## Oryza sativa P0625E02.119, Xylose isomerase [A0A0P0XA47]

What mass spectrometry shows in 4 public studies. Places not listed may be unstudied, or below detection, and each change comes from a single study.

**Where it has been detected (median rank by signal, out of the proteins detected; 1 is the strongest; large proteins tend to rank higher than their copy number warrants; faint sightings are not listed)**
- seedling — rank 250 of 4200 (1 study)
- leaf — rank 530 of 7800 (3 studies, 360 to 540)
- seed — rank 640 of 6000 (1 study)